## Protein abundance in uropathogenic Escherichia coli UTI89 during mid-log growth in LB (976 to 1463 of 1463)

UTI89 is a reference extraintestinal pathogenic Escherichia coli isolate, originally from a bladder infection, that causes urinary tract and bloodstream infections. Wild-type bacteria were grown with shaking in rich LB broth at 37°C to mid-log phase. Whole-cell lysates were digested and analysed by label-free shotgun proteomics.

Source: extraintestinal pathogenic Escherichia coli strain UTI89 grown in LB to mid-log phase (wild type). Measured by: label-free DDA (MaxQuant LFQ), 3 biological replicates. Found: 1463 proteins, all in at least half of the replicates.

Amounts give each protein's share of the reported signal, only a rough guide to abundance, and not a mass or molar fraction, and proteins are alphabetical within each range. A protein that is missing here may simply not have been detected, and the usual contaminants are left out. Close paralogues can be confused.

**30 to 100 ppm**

aas
aldB
amn
astD
bolA
cfa
chuA
cirA
codA
cpdB
cydC
cytR
degQ
dgkA
dsbB
fadB
fhuC
fliF
folA
glaH
hchA
iclR
lexA
lpxT
mdaB
mgsA
mntR
modA
mreC
msbB
mtlD
murI
murQ
nadC
nhaB
oppF
orn
pheA
ppiA
rfaG
rffE
rlmF
selB
tas
trmD
ubiG
UTI89_C0965
UTI89_C2289
UTI89_C2531
UTI89_C4401
UTI89_C4931
yaeH
ybgF
yciC
yciK
yciO
ydgR
yecD
ygjR
yhiN
yraL
znuA

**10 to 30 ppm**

aceA
acpS
aer
agaR
agp
alr
amiC
ampE
ansA
arcB
argG
argP
argT
arnC
aroC
artQ
asmA
azoR
baeR
barA
bfr
bioH
btuR
cbpA
ccdB
cheW
chuX
cjrA
coaD
cobB
cpxA
cueO
cutE
cysG
cysI
dacB
dcm
dedD
dnaB
dnaE
dppA
dsbA
dut
ecfE
emtA
entE
entF
exuR
fadE
fimB
fimC
flgE
flgH
flhA
fliA
fliN
fliY
fpr
ftsL
fucR
fumC
gabD
galP
gdhA
glgP
glnE
glnG
glnP
gloA
glpA
gppA
gspD
hdeA
hdeB
hemD
hlsR
hlyA
hscB
hslJ
htrB
hybC
ilvD
intC
ispA
kdgK
kup
lasT
ldcA
lgt
lolD
lolE
lplA
lpoB
lpxB
lrhA
malM
mdoB
menD
menF
metH
metJ
miaA
mnmC
moaC
modF
moeB
mppA
mrdA
msrA
mutL
mutM
mviM
nadR
napA
nqrC
nrdR
nsrR
nth
nudE
oppD
osmB
osmY
pdhR
pdxK
phoQ
pldA
pncB
ppsR
proP
pspA
ptsN
purC
purF
ravA
rbsD
rfaC
rfaH
rfaP
rffG
ribD
rlmD
rna
rnt
rpe
rpoN
rpoS
rraA
rseB
rsmF
rsxC
sbcB
selA
slyA
solA
sufB
sufD
tatC
tdcE
tehB
thiL
thrC
tmk
tonB
tsgA
ubiB
ubiC
ubiH
uppS
UTI89_C0227
UTI89_C1257
UTI89_C2004
UTI89_C2207
UTI89_C2271
UTI89_C2307
UTI89_C2337
UTI89_C2363
UTI89_C2958
UTI89_C2960
UTI89_C3010
UTI89_C3011
UTI89_C3012
UTI89_C3095
UTI89_C3182
UTI89_C4305
UTI89_C4674
UTI89_C5086
UTI89_C5108
UTI89_P050
UTI89_P060
uvrB
uxaC
waaW
xseA
yaeD
yaeQ
yaiH
ybaB
ybaL
ybaS
ybeB
ybeK
ybgC
ybgK
ybhA
ybhB
ybhG
ybiV
ybjQ
ybjS
ycbL
ycbX
ycdX
yceA
yceF1
yceF2
yceH
ycfU
ychM
ychN
yciA
yciS
ycjF
ycjX
ycjY
ydcP
ydeN
ydgJ
ydhF
ydiY
ydjF
yeaY
yegD
yeiE
yeiQ
yeiR
yfcH
yfdQ2
yfhC
yfhM
yfjD
ygaD
ygaM
ygaP
ygaU
ygeR
yggG
yggL
yggT
yggV
yggX
yghU
ygiC
ygiM
yhaJ
yhaM
yhaR
yhbH
yhbT
yhcM
yhfA
yhjL
yhjM
yhjS
yibK
yibP
yicH
yieF
yieP
yihW
yjcX
yjeK
ykgF
yleB
yliJ
ymbA
ynaF
ynaI
yncD
yojI
yojN
ypfJ
yqjG
yqjH
yrbE
yrbI
yrfF
ytfL
ytfN
zapB
znuC

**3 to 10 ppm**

anmK
apaH
asnC
astA
cca
cjrC
clcA
clsA
cstA
cyaA
cycA
cysJ
dapF
diaA
dnaC
dnaG
dsbD
fliD
frdB
fucO
galT
gcvA
gcvR
glpB
gntT
gph
gspC
gspE
gspG
hek
hemA
hemH
hisF
hisG
hisP
hlyD
holB
hrpB
lldR
lysP
maa
mdtK
menC
mesJ
metI
modC
mug
nadK
nikR
nrdE
nuoL
pabB
prmA
pspB
purD
purN
pyrC
recC
recD
recG
recJ
rihC
rnhB
rsd
rsvB
rsxE
sanA
sapA
sfsA
slt
speC
sspB
sufC
sufS
tbpA
tesB
treR
ubiX
ugpC
UTI89_C0323
UTI89_C1472
UTI89_C1983
UTI89_C2033
UTI89_C2624
UTI89_C2635
UTI89_C2677
UTI89_C3459
UTI89_C3698
UTI89_C4402
UTI89_P012
uvrC
wzzE
yahA
yajO
ybfE
yceB
yciM
ycjW
ydcI
yddW
ydiI
ydiJ
ydiK
yeaJ
yecJ
yegM
yejF
yfaZ
yfbR
yghG
yheT
yhjK
yhjQ
yhjU
yigA
yigB
yiiM
yiiP
yjcE
yjdC
ykgC
ykgE
ykgG
yneH
yqeF
yqfB
yqgE
yqiE
yrbK
yrdA

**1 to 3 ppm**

arnD
rimI
UTI89_C0288
yfeA
yhdG
yigP